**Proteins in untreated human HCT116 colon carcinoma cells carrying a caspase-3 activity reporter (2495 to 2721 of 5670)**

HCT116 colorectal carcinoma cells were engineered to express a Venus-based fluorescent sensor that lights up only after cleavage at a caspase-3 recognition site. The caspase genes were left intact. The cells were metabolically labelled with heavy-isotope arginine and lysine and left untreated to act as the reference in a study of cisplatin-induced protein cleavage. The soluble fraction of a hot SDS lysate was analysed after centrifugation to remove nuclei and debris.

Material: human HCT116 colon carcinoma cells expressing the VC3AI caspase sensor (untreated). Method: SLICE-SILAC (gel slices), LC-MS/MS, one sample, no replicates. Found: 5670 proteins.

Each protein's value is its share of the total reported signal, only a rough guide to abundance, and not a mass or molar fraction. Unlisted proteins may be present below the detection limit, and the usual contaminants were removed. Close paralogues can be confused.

| gene | protein name | abundance (ppm) |
| --- | --- | --- |
| COASY | Bifunctional coenzyme A synthase | 30 |
| DCTN3 | Dynactin subunit 3 | 30 |
| FIP1L1 | Pre-mRNA 3'-end-processing factor FIP1 | 30 |
| MYO1E | Unconventional myosin-Ie | 30 |
| NDUFB3 | NADH dehydrogenase [ubiquinone] 1 beta subcomplex subunit 3 | 30 |
| SF3B4 | Splicing factor 3B subunit 4 | 30 |
| RALB | Ras-related protein Ral-B | 30 |
| TUBB8 | Tubulin beta-8 chain | 30 |
| P3H1 | Prolyl 3-hydroxylase 1 | 30 |
| SUN1 | SUN domain-containing protein 1 | 30 |
| RPTOR | Regulatory-associated protein of mTOR | 30 |
| BTF3L4 | Transcription factor BTF3 homolog 4 | 30 |
| MRPL23 | Large ribosomal subunit protein uL23m | 30 |
| GOPC | Golgi-associated PDZ and coiled-coil motif-containing protein | 30 |
| POLR2C | DNA-directed RNA polymerase II subunit RPB3 | 30 |
| SEPTIN8 | Septin-8 | 30 |
| POLR2L | DNA-directed RNA polymerases I, II, and III subunit RPABC5 | 30 |
| ATP6V1F | V-type proton ATPase subunit F | 30 |
| SH3BP1 | SH3 domain-binding protein 1 | 30 |
| TPMT | Thiopurine S-methyltransferase | 29 |
| BABAM2 | BRISC and BRCA1-A complex member 2 | 29 |
| ERCC3 | General transcription and DNA repair factor IIH helicase/translocase subunit XPB | 29 |
| RRP15 | RRP15-like protein | 29 |
| GALNT2 | Polypeptide N-acetylgalactosaminyltransferase 2 | 29 |
| ERAL1 | GTPase Era, mitochondrial | 29 |
| TMED2 | Transmembrane emp24 domain-containing protein 2 | 29 |
| NOL3 | Nucleolar protein 3 | 29 |
| TIMM13 | Mitochondrial import inner membrane translocase subunit Tim13 | 29 |
| STUB1 | E3 ubiquitin-protein ligase CHIP | 29 |
| GABPA | GA-binding protein alpha chain | 29 |
| MRPL45 | Large ribosomal subunit protein mL45 | 29 |
| AKAP9 | A-kinase anchor protein 9 | 29 |
| PNKP | Bifunctional polynucleotide phosphatase/kinase | 29 |
| ZC3H11A | Zinc finger CCCH domain-containing protein 11A | 29 |
| WDR33 | pre-mRNA 3' end processing protein WDR33 | 29 |
| PML | Protein PML | 29 |
| HBS1L | HBS1-like protein | 29 |
| OXA1L | Mitochondrial inner membrane protein OXA1L | 29 |
| PPP4R1 | Serine/threonine-protein phosphatase 4 regulatory subunit 1 | 29 |
| RUFY1 | RUN and FYVE domain-containing protein 1 | 29 |
| PPP2R5E | Serine/threonine-protein phosphatase 2A 56 kDa regulatory subunit epsilon isoform | 29 |
| TERF2 | Telomeric repeat-binding factor 2 | 29 |
| TBC1D9B | TBC1 domain family member 9B | 29 |
| ALDH4A1 | Delta-1-pyrroline-5-carboxylate dehydrogenase, mitochondrial | 29 |
| HAGH | Hydroxyacylglutathione hydrolase, mitochondrial | 29 |
| DUSP23 | Dual specificity protein phosphatase 23 | 29 |
| LSM1 | U6 snRNA-associated Sm-like protein LSm1 | 29 |
| PQBP1 | Polyglutamine-binding protein 1 | 29 |
| NDUFAF2 | NADH dehydrogenase [ubiquinone] 1 alpha subcomplex assembly factor 2 | 29 |
| ATP6V0A1 | V-type proton ATPase 116 kDa subunit a 1 | 29 |
| TRIM33 | E3 ubiquitin-protein ligase TRIM33 | 29 |
| FIS1 | Mitochondrial fission 1 protein | 29 |
| ANAPC5 | Anaphase-promoting complex subunit 5 | 28 |
| FYCO1 | FYVE and coiled-coil domain-containing protein 1 | 28 |
| JAGN1 | Protein jagunal homolog 1 | 28 |
| ERCC2 | General transcription and DNA repair factor IIH helicase subunit XPD | 28 |
| SCARB1 | Scavenger receptor class B member 1 | 28 |
| TTI1 | TELO2-interacting protein 1 homolog | 28 |
| FAM98B | Protein FAM98B | 28 |
| UTP11 | Probable U3 small nucleolar RNA-associated protein 11 | 28 |
| PODXL | Podocalyxin | 28 |
| TPP1 | Tripeptidyl-peptidase 1 | 28 |
| MRPS25 | Small ribosomal subunit protein mS25 | 28 |
| MFN2 | Mitofusin-2 | 28 |
| MRPL53 | Large ribosomal subunit protein mL53 | 28 |
| ADI1 | Acireductone dioxygenase | 28 |
| PDXP | Chronophin | 28 |
| THEM6 | Protein THEM6 | 28 |
| MRPL18 | Large ribosomal subunit protein uL18m | 28 |
| ANAPC7 | Anaphase-promoting complex subunit 7 | 28 |
| MRPL50 | Large ribosomal subunit protein mL50 | 28 |
| EPS15 | Epidermal growth factor receptor substrate 15 | 28 |
| POGZ | Pogo transposable element with ZNF domain | 28 |
| NDUFS4 | NADH dehydrogenase [ubiquinone] iron-sulfur protein 4, mitochondrial | 28 |
| ITPK1 | Inositol-tetrakisphosphate 1-kinase | 28 |
| SYNE2 | Nesprin-2 | 28 |
| EIPR1 | EARP and GARP complex-interacting protein 1 | 28 |
| DIP2B | Disco-interacting protein 2 homolog B | 28 |
| ACYP1 | Acylphosphatase-1 | 28 |
| UTP3 | Something about silencing protein 10 | 28 |
| RNPS1 | RNA-binding protein with serine-rich domain 1 | 28 |
| SNAP23 | Synaptosomal-associated protein 23 | 28 |
| COG6 | Conserved oligomeric Golgi complex subunit 6 | 28 |
| HMGCL | Hydroxymethylglutaryl-CoA lyase, mitochondrial | 28 |
| BAZ1A | Bromodomain adjacent to zinc finger domain protein 1A | 28 |
| ILVBL | 2-hydroxyacyl-CoA lyase 2 | 28 |
| ASH2L | Set1/Ash2 histone methyltransferase complex subunit ASH2 | 28 |
| RAVER1 | Ribonucleoprotein PTB-binding 1 | 28 |
| NCBP3 | Nuclear cap-binding protein subunit 3 | 28 |
| LARP7 | La-related protein 7 | 28 |
| MED12 | Mediator of RNA polymerase II transcription subunit 12 | 28 |
| CREG1 | Protein CREG1 | 28 |
| PPP1R10 | Serine/threonine-protein phosphatase 1 regulatory subunit 10 | 28 |
| UACA | Uveal autoantigen with coiled-coil domains and ankyrin repeats | 28 |
| NTPCR | Cancer-related nucleoside-triphosphatase | 28 |
| RALA | Ras-related protein Ral-A | 28 |
| LIMS1 | LIM and senescent cell antigen-like-containing domain protein 1 | 28 |
| MRPL22 | Large ribosomal subunit protein uL22m | 28 |
| TGM2 | Protein-glutamine gamma-glutamyltransferase 2 | 28 |
| MRM3 | rRNA methyltransferase 3, mitochondrial | 28 |
| TRA2A | Transformer-2 protein homolog alpha | 28 |
| TRIM47 | E3 ubiquitin-protein ligase TRIM47 | 27 |
| PREB | Guanine nucleotide-exchange factor SEC12 | 27 |
| SCAMP3 | Secretory carrier-associated membrane protein 3 | 27 |
| MAVS | Mitochondrial antiviral-signaling protein | 27 |
| FAF1 | FAS-associated factor 1 | 27 |
| ARFIP2 | Arfaptin-2 | 27 |
| RAD23A | UV excision repair protein RAD23 homolog A | 27 |
| MARCHF5 | E3 ubiquitin-protein ligase MARCHF5 | 27 |
| PITPNA | Phosphatidylinositol transfer protein alpha isoform | 27 |
| CDC16 | Cell division cycle protein 16 homolog | 27 |
| VPS28 | Vacuolar protein sorting-associated protein 28 homolog | 27 |
| EXOSC1 | Exosome complex component CSL4 | 27 |
| MAGT1 | Dolichyl-diphosphooligosaccharide--protein glycosyltransferase subunit MAGT1 | 27 |
| LEO1 | RNA polymerase-associated protein LEO1 | 27 |
| ADD1 | Alpha-adducin | 27 |
| PRKAG1 | 5'-AMP-activated protein kinase subunit gamma-1 | 27 |
| NAPG | Gamma-soluble NSF attachment protein | 27 |
| RING1 | E3 ubiquitin-protein ligase RING1 | 27 |
| CD81 | CD81 antigen | 27 |
| NR2F1 | COUP transcription factor 1 | 27 |
| EIF2B2 | Translation initiation factor eIF2B subunit beta | 27 |
| SUPT4H1 | Transcription elongation factor SPT4 | 27 |
| CDC34 | Ubiquitin-conjugating enzyme E2 R1 | 27 |
| NOM1 | Nucleolar MIF4G domain-containing protein 1 | 27 |
| MRPL39 | Large ribosomal subunit protein mL39 | 27 |
| NDUFA2 | NADH dehydrogenase [ubiquinone] 1 alpha subcomplex subunit 2 | 27 |
| NTAN1 | Protein N-terminal asparagine amidohydrolase | 27 |
| SNTB2 | Beta-2-syntrophin | 27 |
| NAA35 | N-alpha-acetyltransferase 35, NatC auxiliary subunit | 27 |
| TOMM5 | Mitochondrial import receptor subunit TOM5 homolog | 27 |
| WAPL | Wings apart-like protein homolog | 27 |
| ORC5 | Origin recognition complex subunit 5 | 27 |
| UBE2T | Ubiquitin-conjugating enzyme E2 T | 27 |
| UBA5 | Ubiquitin-like modifier-activating enzyme 5 | 27 |
| LRRC57 | Leucine-rich repeat-containing protein 57 | 27 |
| GSK3B | Glycogen synthase kinase-3 beta | 27 |
| HSPA13 | Heat shock 70 kDa protein 13 | 26 |
| ZC3H14 | Zinc finger CCCH domain-containing protein 14 | 26 |
| ZNFX1 | NFX1-type zinc finger-containing protein 1 | 26 |
| FN3KRP | Ketosamine-3-kinase | 26 |
| NOL7 | U3 small nucleolar RNA-associated protein NOL7 | 26 |
| GSTK1 | Glutathione S-transferase kappa 1 | 26 |
| RTCA | RNA 3'-terminal phosphate cyclase | 26 |
| PRPSAP1 | Phosphoribosyl pyrophosphate synthase-associated protein 1 | 26 |
| EMC2 | ER membrane protein complex subunit 2 | 26 |
| DPCD | Protein DPCD | 26 |
| ASL | Argininosuccinate lyase | 26 |
| CGN | Cingulin | 26 |
| RNF213 | E3 ubiquitin-protein ligase RNF213 | 26 |
| PHAX | Phosphorylated adapter RNA export protein | 26 |
| TMEM109 | Voltage-gated monoatomic cation channel TMEM109 | 26 |
| UBE2C | Ubiquitin-conjugating enzyme E2 C | 26 |
| TAX1BP3 | Tax1-binding protein 3 | 26 |
| NT5DC2 | 5'-nucleotidase domain-containing protein 2 | 26 |
| STRN4 | Striatin-4 | 26 |
| GTF3C5 | General transcription factor 3C polypeptide 5 | 26 |
| OXSM | 3-oxoacyl-[acyl-carrier-protein] synthase, mitochondrial | 26 |
| ATP6V1G1 | V-type proton ATPase subunit G 1 | 26 |
| PREPL | Prolyl endopeptidase-like | 26 |
| DNAJB4 | DnaJ homolog subfamily B member 4 | 26 |
| SURF6 | Surfeit locus protein 6 | 26 |
| LEMD2 | LEM domain-containing protein 2 | 26 |
| GALK1 | Galactokinase | 26 |
| WBP2 | WW domain-binding protein 2 | 26 |
| OVCA2 | Esterase OVCA2 | 26 |
| PRPF38B | Pre-mRNA-splicing factor 38B | 26 |
| SWAP70 | Switch-associated protein 70 | 26 |
| EPS15L1 | Epidermal growth factor receptor substrate 15-like 1 | 26 |
| FAM169A | Soluble lamin-associated protein of 75 kDa | 26 |
| BID | BH3-interacting domain death agonist | 26 |
| PANK4 | 4'-phosphopantetheine phosphatase | 26 |
| APOBEC3C | DNA dC->dU-editing enzyme APOBEC-3C | 26 |
| DRAP1 | Dr1-associated corepressor | 26 |
| MAN2A1 | Alpha-mannosidase 2 | 26 |
| OSBPL11 | Oxysterol-binding protein-related protein 11 | 26 |
| MRPL27 | Large ribosomal subunit protein bL27m | 26 |
| MAIP1 | m-AAA protease-interacting protein 1, mitochondrial | 26 |
| SMURF2 | E3 ubiquitin-protein ligase SMURF2 | 26 |
| BRK1 | Protein BRICK1 | 26 |
| AKAP8L | A-kinase anchor protein 8-like | 26 |
| RRAS2 | Ras-related protein R-Ras2 | 26 |
| PAXBP1 | PAX3- and PAX7-binding protein 1 | 26 |
| CDC27 | Cell division cycle protein 27 homolog | 25 |
| DOHH | Deoxyhypusine hydroxylase | 25 |
| PLCD3 | 1-phosphatidylinositol 4,5-bisphosphate phosphodiesterase delta-3 | 25 |
| NELFA | Negative elongation factor A | 25 |
| AGPAT5 | 1-acyl-sn-glycerol-3-phosphate acyltransferase epsilon | 25 |
| GALNT7 | N-acetylgalactosaminyltransferase 7 | 25 |
| CTPS2 | CTP synthase 2 | 25 |
| MRPL14 | Large ribosomal subunit protein uL14m | 25 |
| ABRACL | Costars family protein ABRACL | 25 |
| HELZ2 | 3'-5' exoribonuclease HELZ2 | 25 |
| COG1 | Conserved oligomeric Golgi complex subunit 1 | 25 |
| GTSF1 | Gametocyte-specific factor 1 | 25 |
| PAPSS2 | Bifunctional 3'-phosphoadenosine 5'-phosphosulfate synthase 2 | 25 |
| SMG1 | Serine/threonine-protein kinase SMG1 | 25 |
| TOR1AIP2 | Torsin-1A-interacting protein 2 | 25 |
| DST | Dystonin | 25 |
| ATP6AP1 | V-type proton ATPase subunit S1 | 25 |
| UBQLN2 | Ubiquilin-2 | 25 |
| ARL2BP | ADP-ribosylation factor-like protein 2-binding protein | 25 |
| MED23 | Mediator of RNA polymerase II transcription subunit 23 | 25 |
| RTN3 | Reticulon-3 | 25 |
| KIF1B | Kinesin-like protein KIF1B | 25 |
| PBK | Lymphokine-activated killer T-cell-originated protein kinase | 25 |
| SPRY4 | Protein sprouty homolog 4 | 25 |
| TXLNG | Gamma-taxilin | 25 |
| LYRM7 | Complex III assembly factor LYRM7 | 25 |
| LAMP2 | Lysosome-associated membrane glycoprotein 2 | 25 |
| NUCKS1 | Nuclear ubiquitous casein and cyclin-dependent kinase substrate 1 | 25 |
| RTN1 | Reticulon-1 | 25 |
| GFM2 | Ribosome-releasing factor 2, mitochondrial | 25 |
| SLC12A2 | Solute carrier family 12 member 2 | 25 |
| SLC25A4 | ADP/ATP translocase 1 | 25 |
| LAMB1 | Laminin subunit beta-1 | 25 |
| LZIC | Protein LZIC | 25 |
| NDUFA11 | NADH dehydrogenase [ubiquinone] 1 alpha subcomplex subunit 11 | 25 |
| UROD | Uroporphyrinogen decarboxylase | 25 |
| POLR1G | DNA-directed RNA polymerase I subunit RPA34 | 25 |
| CAMK2D | Calcium/calmodulin-dependent protein kinase type II subunit delta | 25 |
| PIGS | GPI-anchor transamidase component PIGS | 25 |
| NDUFAB1 | Acyl carrier protein, mitochondrial | 24 |
| LRRC41 | Leucine-rich repeat-containing protein 41 | 24 |
| GATAD2A | Transcriptional repressor p66-alpha | 24 |
| CHCHD2/CHCHD2P9 | Coiled-coil-helix-coiled-coil-helix domain-containing protein 2 | 24 |
| FNBP4 | Formin-binding protein 4 | 24 |